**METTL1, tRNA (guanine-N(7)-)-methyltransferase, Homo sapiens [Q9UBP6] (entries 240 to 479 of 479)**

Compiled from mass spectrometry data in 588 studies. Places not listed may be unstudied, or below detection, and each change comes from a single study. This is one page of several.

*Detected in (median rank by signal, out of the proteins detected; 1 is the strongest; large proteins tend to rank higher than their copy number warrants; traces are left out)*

* HBEC3-KT cells | #2900 of 4600 (1 study)
* OCI-AML5 cells | #3300 of 5900 (1 study)
* fibroblasts (Homo sapiens with human cytomegalovirus) | #3500 of 6600 (1 study)
* neural progenitor cells | #3700 of 7300 (3 studies, 3600 to 4900)
* OVCAR-3 cells | #4000 of 8700 (2 studies, 4000 to 4100)
* HPAF-II cells | #3000 of 4900 (1 study)
* cancer cell lines | #3600 of 6900 (2 studies, 3100 to 4200)
* HCT-15 cells | #3200 of 5400 (1 study)
* enteroids | #3500 of 6300 (1 study)
* TT cells | #3900 of 8100 (1 study)
* neural stem cells | #4000 of 8400 (2 studies, 2300 to 5800)
* HFFF-TERT fibroblasts (Homo sapiens with Human betaherpesvirus 5) | #3700 of 7000 (2 studies)
* embryonic stem cells | #4000 of 8100 (4 studies, 1800 to 5100)
* HAP1 cells | #3700 of 7000 (8 studies, middle half 2900 to 4100)
* pericytes | #3600 of 6500 (1 study)
* HT-29 cells | #4000 of 8300 (4 studies, 2900 to 4900)
* NCI-H929 cells | #4100 of 8500 (1 study)
* PNT1A cells | #3200 of 5300 (1 study)
* colon organoids | #3800 of 7500 (1 study)
* JJN-3 cells | #4100 of 8400 (1 study)
* NCI-H1568 cells | #3800 of 7200 (1 study)
* SCC13 cells | #3000 of 4400 (1 study)
* SK-BR-3 cells | #3400 of 5600 (3 studies, 2100 to 3600)
* skin organoid epidermis | #3800 of 7100 (1 study)
* differentiated neural progenitor cells | #3500 of 5900 (1 study)
* RS4;11 cells | #3500 of 5800 (1 study)
* MM6 cells | #3500 of 5900 (1 study)
* dermal fibroblasts | #3600 of 6400 (3 studies, 3100 to 3700)
* H4 cells | #3300 of 5100 (1 study)
* KM12 cells | #3800 of 6700 (1 study)
* hTERT RPE-1 cells | #4100 of 7800 (2 studies, 3700 to 4400)
* induced neurons | #4000 of 7600 (3 studies, 3900 to 4400)
* THP-1 macrophages (Homo sapiens with Vaccinia virus) | #3900 of 7200 (1 study)
* pericytes (Homo sapiens with Human immunodeficiency virus 1 with Severe acute respiratory syndrome coronavirus 2) | #3700 of 6500 (1 study)
* VL-17A cells | #3600 of 6100 (1 study)
* A549-hACE2 cells (Homo sapiens with Severe acute respiratory syndrome coronavirus 2) | #3800 of 6700 (1 study)
* SNU-C5 cells (Homo sapiens with Escherichia coli) | #4400 of 9100 (1 study)
* double-positive cells | #3500 of 5800 (1 study)
* THP-1 macrophages | #3500 of 5600 (4 studies, 2600 to 3900)
* Calu-3 cells (Homo sapiens with Severe acute respiratory syndrome coronavirus 2) | #4000 of 7400 (3 studies, 3600 to 5000)
* SNU-C5 cells | #4200 of 8000 (1 study)
* A549-hACE2 cells | #3800 of 6700 (1 study)
* NB4 cells | #3600 of 6000 (1 study)
* OVCAR-8 cells | #3800 of 6300 (2 studies, 3500 to 4000)
* MCF7 and T47D cells | #4100 of 7400 (1 study)
* IMR-90 cells | #4100 of 7500 (1 study)
* SKM-1 cells | #3700 of 6000 (1 study)
* pericytes (Homo sapiens with Severe acute respiratory syndrome coronavirus 2) | #3800 of 6500 (1 study)
* colorectal tumor | #4300 of 8000 (2 studies, 3900 to 4700)
* GSC456 glioblastoma stem cells | #4000 of 7000 (1 study)
* medulloblastoma tumor | #4300 of 8300 (1 study)
* CD8+ CAR-T cells | #3800 of 6400 (1 study)
* PL-21 cells | #3600 of 5700 (1 study)
* HFFF-TERT fibroblasts | #4000 of 6900 (2 studies, 3400 to 4500)
* iPSC-derived midbrain progenitor cells | #3900 of 6700 (1 study)
* U937 cells | #3700 of 5800 (5 studies, 2200 to 4900)
* ML-2 cells | #3700 of 5800 (1 study)
* colorectal adenoma | #3800 of 6300 (2 studies, 3000 to 4600)
* LX-2 cells | #4100 of 7300 (2 studies, 3800 to 4500)
* jejunal mucosa | #3900 of 6400 (1 study)
* KBM-7 cells | #4200 of 7500 (1 study)
* HFF-1 cells | #3900 of 6500 (2 studies, 2200 to 5600)
* KG-1a cells | #3700 of 6000 (1 study)
* peripheral blood leukemia cells | #3600 of 5600 (1 study)
* Caco-2 cells | #3500 of 5100 (2 studies, 1900 to 5000)
* TIG-3 cells | #4000 of 6700 (1 study)
* embryoid bodies | #4100 of 7200 (1 study)
* OV231 cells | #4100 of 7200 (1 study)
* neurons | #3700 of 5800 (1 study)
* hepatic stellate cells | #3900 of 6400 (1 study)
* U1 cells (Homo sapiens with Human immunodeficiency virus 1) | #3900 of 6400 (1 study)
* AGS cells | #3500 of 5300 (3 studies, 2700 to 3500)
* KG-1 cells | #3800 of 6000 (1 study)
* bronchial epithelial cells (Homo sapiens with Severe acute respiratory syndrome coronavirus 2) | #3600 of 5400 (1 study)
* WM239A cells | #4200 of 7200 (1 study)
* HPNE cells | #3400 of 4900 (1 study)
* HFFF-TERT fibroblasts (Homo sapiens with Vaccinia virus) | #4100 of 6900 (2 studies, 3600 to 4500)
* iPSC-derived neurons | #4400 of 8100 (3 studies, 2300 to 4900)
* Mono-Mac-6 cells | #3800 of 6000 (1 study)
* OCI-Ly1 cells | #4400 of 7900 (1 study)
* microglia | #4200 of 7200 (1 study)
* monocyte-derived macrophages | #3800 of 5800 (2 studies, 3500 to 4100)
* Ishikawa cells | #3600 of 5400 (2 studies, 2700 to 4600)
* HaCaT cells (Homo sapiens with Human alphaherpesvirus 1) | #3800 of 5800 (1 study)
* lung | #4700 of 8800 (3 studies, 2900 to 6500)
* HEK293T cells (Homo sapiens with Severe acute respiratory syndrome coronavirus 2) | #3600 of 5200 (1 study)
* iPSC-derived myoblasts | #3800 of 5700 (1 study)
* MDA-MB-231 cells | #4300 of 7500 (6 studies, 2200 to 6200)
* TEX cells | #4100 of 6800 (1 study)
* EOL-1 cells | #3900 of 5900 (1 study)
* K029A cells | #4000 of 6300 (1 study)
* articular chondrocytes | #4300 of 7200 (1 study)
* RC-K8 cells | #4500 of 7800 (1 study)
* bronchial epithelial cells (Homo sapiens with Severe acute respiratory syndrome-related coronavirus) | #3800 of 5400 (1 study)
* bronchial epithelial cells | #3800 of 5500 (1 study)
* stem cell-derived cerebral organoids | #3900 of 5600 (1 study)
* cardiac organoids | #4200 of 6600 (1 study)
* liver metastasis | #4400 of 7000 (1 study)
* D283 Med cells | #5100 of 9600 (1 study)
* placenta barrier model | #4400 of 7000 (1 study)
* ME-1 cells | #4000 of 5800 (1 study)
* medulloblastoma | #4600 of 7700 (2 studies, 4300 to 5000)
* Huh7 cells (Homo sapiens with SARS coronavirus) | #4200 of 6500 (1 study)
* NALM-6 cells | #4800 of 8100 (1 study)
* lung tumor | #4400 of 6800 (2 studies, 4200 to 4600)
* Caco-2 cells (Homo sapiens with Severe acute respiratory syndrome coronavirus 2) | #4200 of 6100 (2 studies, 3400 to 5000)
* GP2d cells | #4400 of 6700 (1 study)
* 1BR3-hTERT cells | #4600 of 7400 (1 study)
* fibroblasts | #4600 of 7300 (3 studies, 1700 to 5000)
* 293T cells | #4800 of 7600 (1 study)
* osteosarcoma cells | #4600 of 7100 (1 study)
* 293T cells (Homo sapiens with Severe acute respiratory syndrome coronavirus 2) | #4800 of 7600 (1 study)
* lentoid bodies | #5100 of 8700 (1 study)
* ARPE-19 cells | #5000 of 8300 (1 study)
* organotypic epidermis | #4500 of 6700 (1 study)
* KM12SM cells | #4500 of 6700 (1 study)
* MelJuSo cells | #4500 of 6700 (1 study)
* foreskin fibroblasts | #4800 of 7200 (1 study)
* CD34+ hematopoietic stem/progenitor cells | #4700 of 7000 (1 study)
* Huh7 cells (Homo sapiens with Severe acute respiratory syndrome coronavirus 2) | #4900 of 7600 (1 study)
* iPSC-derived neuronal cells | #5000 of 7600 (1 study)
* KCNR cells | #5300 of 8700 (1 study)
* cultured breast cell line | #4700 of 6900 (1 study)
* fibroblasts (Homo sapiens with Human betaherpesvirus 5) | #4700 of 6900 (1 study)
* iPSC-derived macrophages | #5500 of 9100 (1 study)
* fibroblasts (Homo sapiens with Murine respirovirus) | #5000 of 7300 (1 study)
* giant cell tumor of bone cells | #4900 of 7000 (1 study)
* gastric cancer cell lines | #5100 of 7500 (1 study)
* kidney tubular epithelial cells | #5800 of 9200 (1 study)
* Mast97 cells | #5800 of 8700 (1 study)

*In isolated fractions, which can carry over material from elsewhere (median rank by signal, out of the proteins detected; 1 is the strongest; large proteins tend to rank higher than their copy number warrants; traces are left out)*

* SW480 cells, culture medium | #1300 of 5100 (1 study)
* LS1034 cells, culture medium | #1600 of 5700 (1 study)

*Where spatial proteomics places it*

* cytosol (UniProt gives nucleus) | U2OS cells, Flp-In 293 cells, HEK293 cells, SGBS adipocytes, A549 cells
* nucleus | NCI-H1568 cells, NCI-H1975 cells, NCI-H2009 cells

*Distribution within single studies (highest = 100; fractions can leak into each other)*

* SUM185PE cells 100, HCC1937 cells 86, HCC2157 cells 81, BT-549 cells 75, down to MDA-MB-231 cells 41
* OCI-AML3 cells 100, SIG-M5 cells 97, SD-1 cells 96, UT-7 cells 91, down to Kasumi-1 cells 40
* MN-60 cells 100, MHH-CALL-2 cells 75, ALL-PO cells 75, RPMI-8402 cells 71, down to COG-LL-355h cells 39
* KYSE-270 cells 100, COR-L24 cells 41, SU.86.86 cells 26, TT cells 18
* HEK293T cells 100, SK-N-AS cells 99, CAL-33 cells 94, Jurkat cells 49
* HuH-1 cells 100, PLC/PRF/5 cells 86, HepG2 cells 77, HLF cells 66, down to SNU-387 cells 31
* LPS141 cells 100, NCI-H1975 cells 53, NCI-H2030 cells 53, MCF7 cells 50, down to A431 cells 31
* Panc 10.05 cells 100, PANC-1 cells 94, HPAC cells 37, MIA PaCa-2 cells 31, down to SW1990 cells 22
* HuH-1 cells 100, PLC/PRF/5 cells 85, HepG2 cells 77, HLF cells 65, down to SNU-387 cells 31
* fractions of neural stem cells: cytosol 100, whole 75, nucleus 21

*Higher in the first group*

* primary B cells isolated from human peripheral blood and cultured; EBV infection (2 days) vs uninfected: 1.5x (n=3)
* primary B cells isolated from human peripheral blood and cultured; EBV infection (4 days) vs uninfected: 1.7x (n=3)
* primary B cells isolated from human peripheral blood and cultured; EBV infection (7 days) vs uninfected: 1.5x (n=3)
* human C3A hepatocellular carcinoma cells; 3D culture vs 2D culture: 1.6x (n=3)
* cultured human cells (FamC set); Torin vs DMSO: 1.3x (n=4)
* human HEK293 Flp-In T-REx cells; ATP5MG-tFT expression vs no fusion protein: quantified only in ATP5MG-tFT (n=4)
* human HEK293 wild-type cells; hypoxia (1% O2, 1 week) vs normoxia (21% O2): 1.5x (n=3)
* human Hep3B hepatoma cells with endogenous PNPLA3 (HiBiT-tagged); PNPLA3-I148M vs wild-type PNPLA3: 1.4x (n=8)
* human Hep3B hepatoma cells with endogenous PNPLA3 (HiBiT-tagged); PNPLA3-I148M vs wild-type PNPLA3, both treated with oleic acid for 16 h: 1.6x (n=8)
* human induced pluripotent stem cells 201B7 vs human dermal fibroblasts HDF1388 in culture; iPSC 201B7 vs parental dermal fibroblasts: 1.8x (n=3)
* liver tissue from patients with hepatocellular carcinoma; hepatocellular carcinoma tumor vs adjacent non-tumor tissue: 3.1x (n=124)
* lung tissue of non-small cell lung cancer patients; lung tumor vs normal tumor-adjacent tissue: 1.9x (n=25)
* IL-2 expanded human MAIT cells isolated from blood and cultured; stimulation (anti-CD3/CD28, IL-12, IL-18, 18 h) vs IL-2 only: 1.7x (n=4)
* human OE33 oesophageal adenocarcinoma cells; radioresistant OE33R vs parental radiosensitive OE33P: 1.6x (n=4)
* human induced pluripotent stem cell-derived retinal pigment epithelium monolayers; 12 h after enzymatic dissociation vs undissociated monolayer: 1.7x (n=3)
* human induced pluripotent stem cell-derived retinal pigment epithelium monolayers; 48 h after enzymatic dissociation vs undissociated monolayer: 1.9x (n=3)

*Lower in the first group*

* human 1BR3-hTERT immortalized fibroblasts; 6 Gy irradiation (48 h) vs untreated, in PBRM1 knockout cells: 1.4x (n=2)
* human 22Rv1 prostate cancer cells; PeS-9 (4 µM, 48 h) vs DMSO vehicle: 1.6x (n=3)
* human A549 lung carcinoma cells; PRDX6 knockdown vs control siRNA: 1.6x (n=3)
* human A673 Ewing sarcoma cells; 3D culture vs 2D adherent culture, control shGFP cells: 1.4x (n=3)
* primary human coronary artery endothelial cells cultured for 7 days; 1% O2 vs 20% O2 for 7 days: 1.6x (n=5)
* 10-week cortical organoids differentiated from human induced pluripotent stem cells vs human induced pluripotent stem cells (UCLiOO017-A-1 line); cortical organoids (IDMA medium) vs undifferentiated iPSCs: quantified only in iPSC (n=3)
* human neural stem cells differentiated in culture for 14 days vs human neural stem cells in culture; 14 days of differentiation (PBS) vs undifferentiated: 1.9x (n=3)
* patient-derived GNS166 glioma stem cells cultured as adherent neural stem cell cultures; 5 µM FRB44 vs untreated: 1.5x (n=4)
* patient-derived GNS166 glioma stem cells cultured as adherent neural stem cell cultures; 5 µM FRB56 vs untreated: 1.6x (n=4)
* human HCT116 colorectal cancer cells; CSC-enriched spheroids in serum-free 3D culture vs adherent parental cells in serum-containing medium: 6.5x (n=3)
* human HEK293T cells; chronic heat stress 39 °C for 4 days vs 37 °C, wild type: 2.1x (n=3)
* human HEK293T cells; chronic heat stress 39 °C for 4 days vs 37 °C, Hsp90α knockout: 1.8x (n=3)
* human HEK293T cells; chronic heat stress 39 °C for 4 days vs 37 °C, Hsp90β knockout: 1.7x (n=3)
* CD34-positive hematopoietic stem cells from mobilized peripheral blood of healthy donors, expanded in vitro; 14 days on 3D PDMS scaffolds vs day 0: 1.7x (n=4)
* human Huh7 hepatoma cells; MERS-CoV infection (24 h) vs mock: 1.3x (n=3)
* human IMR-32 neuroblastoma cells stably transduced with shRNA lentivirus; PHLDA1 silencing vs control shRNA: 1.5x (n=5)
* induced hepatocytes differentiated from human iPSCs in culture vs human induced pluripotent stem cells; induced hepatocytes vs iPSCs, both control: quantified only in iPSC control (n=5)
* human hiPSC-derived Ngn2-induced neurons vs human hiPSCs; Ngn2-induced neurons (18 days) vs hiPSCs: 2.3x (n=2)
* H9 human embryonic stem cells differentiating into induced neurons by NGN2 induction; day 2 vs day 0 of neuronal differentiation: 1.5x (n=2)
* H9 human embryonic stem cells differentiating into induced neurons by NGN2 induction; day 4 vs day 0 of neuronal differentiation: 1.7x (n=2)
* H9 human embryonic stem cells differentiating into induced neurons by NGN2 induction; day 6 vs day 0 of neuronal differentiation: 1.9x (n=2)
* H9 human embryonic stem cells differentiating into induced neurons by NGN2 induction; day 8 vs day 0 of neuronal differentiation: 2.3x (n=2); this study has 2 more such comparisons
* human iPSC-derived NGN2-induced glial-free excitatory neurons (igNeurons) differentiated from iPSCs; 9 days of differentiation vs undifferentiated iPSCs: 2.3x (n=3)
* human iPSC-derived cells carrying doxycycline-inducible NGN2, cultured feeder-free; day 7 of neuronal induction vs undifferentiated iPSCs: 1.6x (n=3)
* human iPSC-derived cells carrying doxycycline-inducible NGN2, cultured feeder-free; day 14 of neuronal induction vs undifferentiated iPSCs: 1.7x (n=3)
* human induced pluripotent stem cells differentiated into keratinocytes in culture; day 17 of differentiation vs day 0: 2.5x (n=5)
* human KOLF2.1J iPSCs differentiated into neurons in culture; day 7 of neuronal differentiation vs undifferentiated iPSCs: 3.2x (n=5)
* human KOLF2.1J iPSCs differentiated into neurons in culture; day 10 of neuronal differentiation vs undifferentiated iPSCs: 3x (n=5)
* human KOLF2.1J iPSCs differentiated into neurons in culture; day 14 of neuronal differentiation vs undifferentiated iPSCs: 2.9x (n=5)
* human KOLF2.1J iPSCs differentiated into neurons in culture; day 21 of neuronal differentiation vs undifferentiated iPSCs: 3.5x (n=5)
* human KOLF2.1J iPSCs differentiated into neurons in culture; day 28 of neuronal differentiation vs undifferentiated iPSCs: 3.4x (n=5)
* human NGN3-inducible iPSC-derived neurons (NGN3m line) differentiated in culture; day 5 vs day 0 of doxycycline-induced NGN3 differentiation: 2.1x (n=3)
* human NGN3-inducible iPSC-derived neurons (NGN3m line) differentiated in culture; day 5 vs day 3 of doxycycline-induced NGN3 differentiation: 1.8x (n=3)
* human Ff-I01 iPSCs differentiated into hepatocyte-like cells in 2D culture; day 4 of differentiation vs day 0 iPSCs: 1.4x (n=2)
* human Ff-I01 iPSCs differentiated into hepatocyte-like cells in 2D culture; day 7 of differentiation vs day 0 iPSCs: 2.2x (n=3)
* human Ff-I01 iPSCs differentiated into hepatocyte-like cells in 2D culture; day 9 of differentiation vs day 0 iPSCs: 2.8x (n=3)
* human Ff-I01 iPSCs differentiated into hepatocyte-like cells in 2D culture; day 11 of differentiation vs day 0 iPSCs: 3.4x (n=3); this study has 3 more such comparisons
* human jejunal enteroids derived from adult stem cells; basal-out suspension culture vs Matrigel culture, both in differentiation medium for 6 days: 1.5x (n=4)
* human jejunal enteroids derived from adult stem cells; apical-out suspension culture vs Matrigel culture, both in differentiation medium for 6 days: 4.4x (n=4)
* immortalized human KM155C25 skeletal muscle satellite cells; differentiation day 4 (96 h) vs proliferating myoblasts (day -1): 1.3x (n=3)
* human LUHMES cells differentiated towards neurons in culture; day 15 of differentiation vs day 0, wild type: 4.5x (n=3)
* human MCF10A cells; TGF-β1 (10 days) vs untreated: 1.4x (n=2)
* human MCF-7 breast cancer cells FACS-sorted from 3D spheroids; co-culture with neural progenitor cells vs spheroids alone: 1.4x (n=4)
* human MCF7 breast cancer cells; long-term estrogen-deprived (LTED) vs parental, both serum-starved and unstimulated: 1.5x (n=3)
* human MCF7 breast cancer cells; long-term estrogen-deprived (LTED) cells in their own estrogen-free medium vs parental cells in normal medium: 1.6x (n=3)
* human MCF7 breast cancer cells; long-term estrogen deprivation vs parental regular medium: 1.6x (n=3)
* human MDA-MB-231 breast cancer cells; palbociclib (7 days) vs DMSO, in serum-containing medium: 2.9x (n=2)
* human MDA-MB-231 breast cancer cells; palbociclib (7 days) vs DMSO, serum-free medium for the last 24 h: 2.3x (n=3)
* human MDA-MB-231 breast cancer cells vs human MCF-10A breast epithelial cells; MDA-MB-231 triple-negative breast cancer cells vs non-tumorigenic MCF-10A cells: 7.8x (n=9)
* human MDA-MB-231 triple-negative breast cancer cells; radioresistant vs parental (radiosensitive): 1.8x (n=3)
* human ReNcell neural stem cells differentiated into neurons; day 8 vs day 0 of neuronal induction, 2D culture: 2.1x (n=2)
* human ReNcell neural stem cells differentiated into neurons; day 18 vs day 0 of neuronal induction, 2D culture: 2.3x (n=2)
* human ReNcell neural stem cells differentiated into neurons; day 18 vs day 0 of neuronal induction, 3D culture: 1.4x (n=2)
* human SH-SY5Y neuroblastoma cells; retinoic acid (7 days) vs vehicle: 1.9x (n=3)
* human SH-SY5Y neuroblastoma cells; differentiated vs undifferentiated, wild type: 1.5x (n=3)
* human SH-SY5Y neuroblastoma cells; retinoic acid in 10% FBS for 6 days vs undifferentiated: 2.1x (n=3)
* human SH-SY5Y neuroblastoma cells; differentiation for 10 days vs undifferentiated, wild type: 1.5x (n=3)
* PMA-differentiated human THP-1 macrophages vs human THP-1 cells; PMA-differentiated M0 macrophages vs undifferentiated THP-1 monocytes: 1.8x (n=3)
* tissue-engineered human veins; reconditioning with whole blood vs decellularized: 1.4x (n=15)

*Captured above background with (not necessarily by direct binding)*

* pull-downs with recombinant AMP-Rlig1 from lysates of human HEK293 Rlig1-knockout cells vs pull-downs with beads alone from lysates of human HEK293 Rlig1-knockout cells; AMP-Rlig1 pull-down vs bead control, unstressed cells: 16x (n=3)
* pull-downs with recombinant AMP-Rlig1 from lysates of human HEK293 Rlig1-knockout cells vs pull-downs with beads alone from lysates of human HEK293 Rlig1-knockout cells; AMP-Rlig1 pull-down vs bead control, menadione-treated cells: 10x (n=3)
* RNA-binding protein pull-downs from human Jurkat T cells co-incubated with EVs from RBE cells; EV RNA-tagged pull-down vs control, 5 h co-incubation: quantified only in EV RNA 5 h (n=3)
* anti-Flag BAR pull-downs from human MCF7-Tet-Off cells with inducible ERα-Flag; ERα-Flag BAR without doxycycline vs with doxycycline (ERα-Flag silenced): 6x (n=3)

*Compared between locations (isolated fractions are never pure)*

* Homo sapiens CD4+ T cells; nucleus vs cytosol, resting cells: 4.1x lower (n=3)
* Homo sapiens CD4+ T cells; membrane/organelle fraction vs cytosol, resting cells: 1.9x lower (n=3)
* Homo sapiens HEK293F cells; nuclear fraction vs cytoplasmic fraction: 1.9x lower (n=4)
* Homo sapiens; KURAMOCHI vs CAOV3 cells: 2x higher (n=6)
* Homo sapiens; liver sinusoidal endothelial cells vs hepatocytes: 4x higher (n=3)
* human neural stem cells; nucleus vs cytosol: 4.2x lower (n=4)

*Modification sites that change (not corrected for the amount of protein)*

* S27 phosphorylation (Q9UBP6): human cardiac myocytes (HCM) in culture; 10% serum (10 min) vs untreated: 4.5x higher (n=4)
* S27 phosphorylation (Q9UBP6): human DLD-1 cells; 10% serum (10 min) vs untreated: 3.1x higher (n=4)
* S27 phosphorylation (Q9UBP6): human HaCaT cells; 10% serum (10 min) vs untreated: 10x higher (n=4)
* S27 phosphorylation (Q9UBP6): human MCF7 breast cancer cells; EGF 5 nM (10 min) vs unstimulated in LTED cells: 7.2x higher (n=3)
* S27 phosphorylation (Q9UBP6): human ML-1 cells; 10% serum (10 min) vs untreated: 10x higher (n=4)
* S27 phosphorylation (Q9UBP6): human RPE-1 retinal pigment epithelial cells; kinase-dead DYRK1A(K188R)-SFB vs wild-type DYRK1A-SFB overexpression: 1.5x higher (n=4)
* S27 phosphorylation (Q9UBP6): human skin-derived mast cells cultured from skin; SCF (8 min) vs untreated: quantified only in SCF 8 min (n=3)
* S27 phosphorylation (Q9UBP6): human skin-derived mast cells cultured from skin; SCF (30 min) vs untreated: quantified only in SCF 30 min (n=3)
* S27 phosphorylation (Q9UBP6): human skin-derived mast cells cultured from foreskin tissue; SCF (8 min) vs untreated: quantified only in SCF 8 min (n=3)
* S27 phosphorylation (Q9UBP6): human skin-derived mast cells cultured from foreskin tissue; SCF (30 min) vs untreated: quantified only in SCF 30 min (n=3)
* S27 phosphorylation (Q9UBP6): human pluripotent stem cells differentiating into cerebral organoids; 8 days vs 0 min of differentiation: 1.6x higher (n=4)